# Proteus mirabilis 3-octaprenyl-4-hydroxybenzoate carboxy-lyase (ubiD)

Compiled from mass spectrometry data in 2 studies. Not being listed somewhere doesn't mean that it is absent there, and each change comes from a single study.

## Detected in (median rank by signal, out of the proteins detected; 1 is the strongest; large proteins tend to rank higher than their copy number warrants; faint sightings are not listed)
biofilm (Proteus mirabilis with Escherichia coli)	rank 1600 of 5300 (1 study)
biofilm (Proteus mirabilis with Escherichia coli with Enterococcus faecalis)	rank 1700 of 5700 (1 study)
cultured cells	rank 970 of 1700 (1 study)
biofilm (Proteus mirabilis with Enterococcus faecalis)	rank 1700 of 5000 (1 study)